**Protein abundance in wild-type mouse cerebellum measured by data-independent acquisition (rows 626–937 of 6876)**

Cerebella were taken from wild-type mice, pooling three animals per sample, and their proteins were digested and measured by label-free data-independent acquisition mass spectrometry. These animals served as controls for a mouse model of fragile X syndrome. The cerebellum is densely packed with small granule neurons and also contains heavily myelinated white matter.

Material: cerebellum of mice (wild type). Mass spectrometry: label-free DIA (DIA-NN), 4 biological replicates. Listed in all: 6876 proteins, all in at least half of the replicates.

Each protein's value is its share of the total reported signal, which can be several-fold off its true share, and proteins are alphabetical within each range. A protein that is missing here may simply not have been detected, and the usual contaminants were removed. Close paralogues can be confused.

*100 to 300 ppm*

| gene name | description |
| --- | --- |
| Acaa2 | 3-ketoacyl-CoA thiolase, mitochondrial |
| Acadl | Long-chain specific acyl-CoA dehydrogenase, mitochondrial |
| Acin1 | Apoptotic chromatin condensation inducer in the nucleus |
| Acly | ATP-citrate synthase |
| Acot13 | Acyl-coenzyme A thioesterase 13 |
| Acp1 | Low molecular weight phosphotyrosine protein phosphatase |
| Actr3 | Actin-related protein 3 |
| Acyp2 | Acylphosphatase-2 |
| Add3 | Gamma-adducin |
| Adh5 | Alcohol dehydrogenase class-3 |
| Ado | 2-aminoethanethiol dioxygenase |
| Afg2a | ATPase family gene 2 protein homolog A |
| Agk | Acylglycerol kinase, mitochondrial |
| Ak3 | GTP:AMP phosphotransferase AK3, mitochondrial |
| Ak4 | Adenylate kinase 4, mitochondrial |
| Akr1a1 | Aldo-keto reductase family 1 member A1 |
| Akr1b1 | Aldo-keto reductase family 1 member B1 |
| Aldh2 | Aldehyde dehydrogenase, mitochondrial |
| Alyref | THO complex subunit 4 |
| Anp32b | Acidic leucine-rich nuclear phosphoprotein 32 family member B |
| Ap3b2 | AP-3 complex subunit beta-2 |
| Apex1 | DNA repair nuclease/redox regulator APEX1 |
| Arf4 | ADP-ribosylation factor 4 |
| Arhgef33 | Rho guanine nucleotide exchange factor 33 |
| Arl6ip5 | PRA1 family protein 3 |
| Arl8a | ADP-ribosylation factor-like protein 8A |
| Arl8b | ADP-ribosylation factor-like protein 8B |
| Arpc2 | Actin-related protein 2/3 complex subunit 2 |
| Atg13 | Autophagy-related protein 13 |
| Atl2 | Atlastin-2 |
| Atp6v1c1 | V-type proton ATPase subunit C 1 |
| Atp6v1g2 | V-type proton ATPase subunit G 2 |
| Bcan | Brevican core protein |
| Bin1 | Myc box-dependent-interacting protein 1 |
| Blmh | Bleomycin hydrolase |
| Bphl | Serine hydrolase BPHL |
| Bsn | Protein bassoon |
| Btf3l4 | Transcription factor BTF3 homolog 4 |
| Ca4 | Carbonic anhydrase 4 |
| Cab39 | Calcium-binding protein 39 |
| Cadps | Calcium-dependent secretion activator 1 |
| Capza2 | F-actin-capping protein subunit alpha-2 |
| Cat | Catalase |
| Cbx1 | Chromobox protein homolog 1 |
| Cbx3 | Chromobox protein homolog 3 |
| Cct5 | T-complex protein 1 subunit epsilon |
| Cd47 | Leukocyte surface antigen CD47 |
| Cd81 | CD81 antigen |
| Cd9 | CD9 antigen |
| Cdc37 | Hsp90 co-chaperone Cdc37 |
| Cdc42 | Cell division control protein 42 homolog |
| Cdc42ep4 | Cdc42 effector protein 4 |
| Cdipt | CDP-diacylglycerol--inositol 3-phosphatidyltransferase |
| Cfl2 | Cofilin-2 |
| Chchd3 | MICOS complex subunit Mic19 |
| Cirbp | Cold-inducible RNA-binding protein |
| Clpx | ATP-dependent clpX-like chaperone, mitochondrial |
| Cltb | Clathrin light chain B |
| Cndp2 | Cytosolic non-specific dipeptidase |
| Cnrip1 | CB1 cannabinoid receptor-interacting protein 1 |
| Cntnap1 | Contactin-associated protein 1 |
| Coro1b | Coronin-1B |
| Coro1c | Coronin-1C |
| Cox7a2l | Cytochrome c oxidase subunit 7A2-like, mitochondrial |
| Cplx1 | Complexin-1 |
| Cplx2 | Complexin-2 |
| Cpsf6 | Cleavage and polyadenylation specificity factor subunit 6 |
| Creb1 | Cyclic AMP-responsive element-binding protein 1 |
| Crk | Adapter molecule crk |
| Crkl | Crk-like protein |
| Cse1l | Exportin-2 |
| Csnk2a1 | Casein kinase II subunit alpha |
| Csrp1 | Cysteine and glycine-rich protein 1 |
| Ctbp1 | C-terminal-binding protein 1 |
| Cul2 | Cullin-2 |
| Dao | D-amino-acid oxidase |
| Dars1 | Aspartate--tRNA ligase, cytoplasmic |
| Dazap1 | DAZ-associated protein 1 |
| Dbn1 | Drebrin |
| Dbt | Lipoamide acyltransferase component of branched-chain alpha-keto acid dehydrogenase complex, mitochondrial |
| Ddx17 | Probable ATP-dependent RNA helicase DDX17 |
| Denr | Density-regulated protein |
| Diras2 | GTP-binding protein Di-Ras2 |
| Dlg1 | Disks large homolog 1 |
| Dnaja1 | DnaJ homolog subfamily A member 1 |
| Dnmt3a | DNA (cytosine-5)-methyltransferase 3A |
| Dpp6 | A-type potassium channel modulatory protein DPP6 |
| Dync1i1 | Cytoplasmic dynein 1 intermediate chain 1 |
| Dync1li1 | Cytoplasmic dynein 1 light intermediate chain 1 |
| Echs1 | Enoyl-CoA hydratase, mitochondrial |
| Ehd1 | EH domain-containing protein 1 |
| Eif3e | Eukaryotic translation initiation factor 3 subunit E |
| Eif4a3 | Eukaryotic initiation factor 4A-III |
| Eif4b | Eukaryotic translation initiation factor 4B |
| Eif4h | Eukaryotic translation initiation factor 4H |
| Elavl2/Elavl3/Elavl4 | ELAV-like protein 2 |
| Elavl3 | ELAV-like protein 3 |
| Elavl4 | ELAV-like protein 4 |
| Elob | Elongin-B |
| Enah | Protein enabled homolog |
| Epb41l1 | Band 4.1-like protein 1 |
| Erc1 | ELKS/Rab6-interacting/CAST family member 1 |
| Erp44 | Endoplasmic reticulum resident protein 44 |
| Esd | S-formylglutathione hydrolase |
| Fabp5 | Fatty acid-binding protein 5 |
| Fasn | Fatty acid synthase |
| Fis1 | Mitochondrial fission 1 protein |
| Fkbp2 | Peptidyl-prolyl cis-trans isomerase FKBP2 |
| Fkbp4 | Peptidyl-prolyl cis-trans isomerase FKBP4 |
| Gabra1 | Gamma-aminobutyric acid receptor subunit alpha-1 |
| Gad1 | Glutamate decarboxylase 1 |
| Gdpd1 | Lysophospholipase D GDPD1 |
| Get3 | ATPase GET3 |
| Git1 | ARF GTPase-activating protein GIT1 |
| Glo1 | Lactoylglutathione lyase |
| Glod4 | Glyoxalase domain-containing protein 4 |
| Glrx3 | Glutaredoxin-3 |
| Gna11 | Guanine nucleotide-binding protein subunit alpha-11 |
| Gnb1 | Guanine nucleotide-binding protein G(I)/G(S)/G(T) subunit beta-1 |
| Gpd2 | Glycerol-3-phosphate dehydrogenase, mitochondrial |
| Gpm6b | Neuronal membrane glycoprotein M6-b |
| Gprin1 | G protein-regulated inducer of neurite outgrowth 1 |
| Gpx4 | Phospholipid hydroperoxide glutathione peroxidase GPX4 |
| Gria4 | Glutamate receptor 4 |
| Grid2 | Glutamate receptor ionotropic, delta-2 |
| Grm1 | Metabotropic glutamate receptor 1 |
| Gsk3b | Glycogen synthase kinase-3 beta |
| Gsn | Gelsolin |
| Gsta4 | Glutathione S-transferase A4 |
| Gstm5 | Glutathione S-transferase Mu 5 |
| H1f10 | H1 histone family, member X |
| Hagh | Hydroxyacylglutathione hydrolase, mitochondrial |
| Hdgf | Hepatoma-derived growth factor |
| Heatr5b | HEAT repeat-containing protein 5B |
| Hibadh | 3-hydroxyisobutyrate dehydrogenase, mitochondrial |
| Hnrnpab | Heterogeneous nuclear ribonucleoprotein A/B |
| Hnrnpdl | Heterogeneous nuclear ribonucleoprotein D-like |
| Hnrnpr | Heterogeneous nuclear ribonucleoprotein R |
| Hprt1 | Hypoxanthine-guanine phosphoribosyltransferase |
| Hras | GTPase HRas |
| Hsd17b10 | 3-hydroxyacyl-CoA dehydrogenase type-2 |
| Hsd17b4 | Peroxisomal multifunctional enzyme type 2 |
| Hspa12a | Heat shock 70 kDa protein 12A |
| Icmt | Protein-S-isoprenylcysteine O-methyltransferase |
| Ilf2 | Interleukin enhancer-binding factor 2 |
| Impa1 | Inositol monophosphatase 1 |
| Itpa | Inosine triphosphate pyrophosphatase |
| Ivd | Isovaleryl-CoA dehydrogenase, mitochondrial |
| Kcnc3 | Voltage-gated potassium channel KCNC3 |
| Kif5c | Kinesin heavy chain isoform 5C |
| Kpnb1 | Importin subunit beta-1 |
| L1cam | Neural cell adhesion molecule L1 |
| Lancl1 | Glutathione S-transferase LANCL1 |
| Letm1 | Mitochondrial proton/calcium exchanger protein |
| Lgalsl | Galectin-related protein |
| Lin7c | Protein lin-7 homolog C |
| Lmna | Prelamin-A/C |
| Lrrc59 | Leucine-rich repeat-containing protein 59 |
| Lrsam1 | E3 ubiquitin-protein ligase LRSAM1 |
| Lxn | Latexin |
| Maoa | Amine oxidase [flavin-containing] A |
| Mapre3 | Microtubule-associated protein RP/EB family member 3 |
| Marcksl1 | MARCKS-related protein |
| Mcu | Calcium uniporter protein, mitochondrial |
| Me1 | NADP-dependent malic enzyme |
| Mfn2 | Mitofusin-2 |
| Mpdu1 | Mannose-P-dolichol utilization defect 1 protein |
| Mpst | 3-mercaptopyruvate sulfurtransferase |
| Mrpl12 | Large ribosomal subunit protein bL12m |
| Msn | Moesin |
| Mtch1 | Mitochondrial carrier homolog 1 |
| Mthfd1 | C-1-tetrahydrofolate synthase, cytoplasmic |
| Myh10 | Myosin-10 |
| Naca | Nascent polypeptide-associated complex subunit alpha, muscle-specific form |
| Napa | Alpha-soluble NSF attachment protein |
| Nckap1 | Nck-associated protein 1 |
| Ndrg4 | Protein NDRG4 |
| Ndufa5 | NADH dehydrogenase [ubiquinone] 1 alpha subcomplex subunit 5 |
| Ndufb2 | NADH dehydrogenase [ubiquinone] 1 beta subcomplex subunit 2, mitochondrial |
| Ndufb4 | NADH dehydrogenase [ubiquinone] 1 beta subcomplex subunit 4 |
| Ndufb9 | NADH dehydrogenase [ubiquinone] 1 beta subcomplex subunit 9 |
| Ndufs6 | NADH dehydrogenase [ubiquinone] iron-sulfur protein 6, mitochondrial |
| Necap1 | Adaptin ear-binding coat-associated protein 1 |
| Negr1 | Neuronal growth regulator 1 |
| Nfasc | Neurofascin |
| Nherf1 | Na(+)/H(+) exchange regulatory cofactor NHE-RF1 |
| Nrcam | Neuronal cell adhesion molecule |
| Nsfl1c | NSFL1 cofactor p47 |
| Nt5c | 5'(3')-deoxyribonucleotidase, cytosolic type |
| Nudc | Nuclear migration protein nudC |
| Oat | Ornithine aminotransferase, mitochondrial |
| Ogdhl | Oxoglutarate dehydrogenase (succinyl-transferring) |
| Ola1 | Obg-like ATPase 1 |
| Omg | Oligodendrocyte-myelin glycoprotein |
| Opa1 | Dynamin-like GTPase OPA1, mitochondrial |
| Otub1 | Ubiquitin thioesterase OTUB1 |
| Oxr1 | Oxidation resistance protein 1 |
| Pa2g4 | Proliferation-associated protein 2G4 |
| Palm | Paralemmin-1 |
| Pc | Pyruvate carboxylase, mitochondrial |
| Pcbp2 | Poly(rC)-binding protein 2 |
| Pgls | 6-phosphogluconolactonase |
| Pgp | Glycerol-3-phosphate phosphatase |
| Phpt1 | 14 kDa phosphohistidine phosphatase |
| Ppid | Peptidyl-prolyl cis-trans isomerase D |
| Ppp1ca/Ppp1cb/Ppp1cc | Serine/threonine-protein phosphatase PP1-alpha catalytic subunit |
| Ppp1r1b | Protein phosphatase 1 regulatory subunit 1B |
| Ppp1r7 | Protein phosphatase 1 regulatory subunit 7 |
| Ppp2ca | Serine/threonine-protein phosphatase 2A catalytic subunit alpha isoform |
| Ppp3cb | Serine/threonine-protein phosphatase 2B catalytic subunit beta isoform |
| Praf2 | PRA1 family protein 2 |
| Psd3 | PH and SEC7 domain-containing protein 3 |
| Psma2 | Proteasome subunit alpha type-2 |
| Psma3 | Proteasome subunit alpha type-3 |
| Psma4 | Proteasome subunit alpha type-4 |
| Psma5 | Proteasome subunit alpha type-5 |
| Psma6 | Proteasome subunit alpha type-6 |
| Psmb1 | Proteasome subunit beta type-1 |
| Psmb2 | Proteasome subunit beta type-2 |
| Psmb4 | Proteasome subunit beta type-4 |
| Psmb6 | Proteasome subunit beta type-6 |
| Psmb7 | Proteasome subunit beta type-7 |
| Psmd6 | 26S proteasome non-ATPase regulatory subunit 6 |
| Pspc1 | Paraspeckle component 1 |
| Ptbp2 | Polypyrimidine tract-binding protein 2 |
| Ptges3 | Prostaglandin E synthase 3 |
| Ptma | Prothymosin alpha |
| Ptpa | Serine/threonine-protein phosphatase 2A activator |
| Rab10 | Ras-related protein Rab-10 |
| Rab18 | Ras-related protein Rab-18 |
| Rad23b | UV excision repair protein RAD23 homolog B |
| Rap1gds1 | Rap1 GTPase-GDP dissociation stimulator 1 |
| Rbbp4/Rbbp7 | Histone-binding protein RBBP4 |
| Rbm3 | RNA-binding protein 3 |
| Rbm39 | RNA-binding protein 39 |
| Rem2 | GTP-binding protein REM 2 |
| Rhoa | Transforming protein RhoA |
| Rhoc/Rhoa | Rho-related GTP-binding protein RhoC |
| Rpl12 | Large ribosomal subunit protein uL11 |
| Rpl18a | Large ribosomal subunit protein eL20 |
| Rpl23a | Large ribosomal subunit protein uL23 |
| Rpl24 | Large ribosomal subunit protein eL24 |
| Rpl28 | Large ribosomal subunit protein eL28 |
| Rpl3 | Large ribosomal subunit protein uL3 |
| Rpl30 | Large ribosomal subunit protein eL30 |
| Rpl32 | Large ribosomal subunit protein eL32 |
| Rpl34 | Large ribosomal subunit protein eL34 |
| Rpl36a | Large ribosomal subunit protein eL42 |
| Rpl38 | Large ribosomal subunit protein eL38 |
| Rpn1 | Dolichyl-diphosphooligosaccharide--protein glycosyltransferase subunit 1 |
| Rps12 | Small ribosomal subunit protein eS12 |
| Rps17 | Small ribosomal subunit protein eS17 |
| Rps20 | Small ribosomal subunit protein uS10 |
| Rps21 | Small ribosomal subunit protein eS21 |
| Rps28 | Small ribosomal subunit protein eS28 |
| RTRAF | RNA transcription, translation and transport factor protein |
| Rusf1 | RUS family member 1 |
| Samm50 | Sorting and assembly machinery component 50 homolog |
| Sap18 | Histone deacetylase complex subunit SAP18 |
| Sarnp | SAP domain-containing ribonucleoprotein |
| Sars1 | Serine--tRNA ligase, cytoplasmic |
| Sbf2 | Myotubularin-related protein 13 |
| Setd7 | Histone-lysine N-methyltransferase SETD7 |
| Sh3glb2 | Endophilin-B2 |
| Skic8 | Superkiller complex protein 8 |
| Slc12a2 | Solute carrier family 12 member 2 |
| Slc16a1 | Monocarboxylate transporter 1 |
| Slc2a1 | Solute carrier family 2, facilitated glucose transporter member 1 |
| Slc38a3 | Sodium-coupled neutral amino acid transporter 3 |
| Slc6a11 | Sodium- and chloride-dependent GABA transporter 3 |
| Slc7a5 | Large neutral amino acids transporter small subunit 1 |
| Slc8a1 | Sodium/calcium exchanger 1 |
| Slc8a2 | Sodium/calcium exchanger 2 |
| Snrnp70 | U1 small nuclear ribonucleoprotein 70 kDa |
| Snrpb/Snrpn | Small nuclear ribonucleoprotein-associated protein B |
| Snrpd3 | Small nuclear ribonucleoprotein Sm D3 |
| Snx3 | Sorting nexin-3 |
| Spr | Sepiapterin reductase |
| Sptb | Spectrin beta chain, erythrocytic |
| Srsf4 | Serine/arginine-rich splicing factor 4 |
| Srsf9 | Serine/arginine-rich splicing factor 9 |
| Stx12 | Syntaxin-12 |
| Syne1 | Nesprin-1 |
| Synj1 | Synaptojanin-1 |
| Synpr | Synaptoporin |
| Tcp1 | T-complex protein 1 subunit alpha |
| Tf | Serotransferrin |
| Thop1 | Thimet oligopeptidase |
| Thumpd1 | THUMP domain-containing protein 1 |
| Timm13 | Mitochondrial import inner membrane translocase subunit Tim13 |
| Tlcd4 | TLC domain-containing protein 4 |
| Tln1 | Talin-1 |
| Tma7 | Translation machinery-associated protein 7 |
| Tmem30a | Cell cycle control protein 50A |
| Tmpo | Lamina-associated polypeptide 2, isoforms alpha/zeta |
| Tnik | Traf2 and NCK-interacting protein kinase |
| Tnr | Tenascin-R |
| Tomm70 | Mitochondrial import receptor subunit TOM70 |
| Tpm1 | Tropomyosin alpha-1 chain |
| Tpm3 | Tropomyosin alpha-3 chain |
| Tpt1 | Translationally-controlled tumor protein |
| Tra2b | Transformer-2 protein homolog beta |
| Trim28 | Transcription intermediary factor 1-beta |
| Tsn | Translin |
| Tst | Thiosulfate sulfurtransferase |
| Ube2i | SUMO-conjugating enzyme UBC9 |
| Usp5 | Ubiquitin carboxyl-terminal hydrolase 5 |
| Vapb | Vesicle-associated membrane protein-associated protein B |
| Vps26b | Vacuolar protein sorting-associated protein 26B |
| Vps29 | Vacuolar protein sorting-associated protein 29 |
| Vps35 | Vacuolar protein sorting-associated protein 35 |
| Wars1 | Tryptophan--tRNA ligase, cytoplasmic |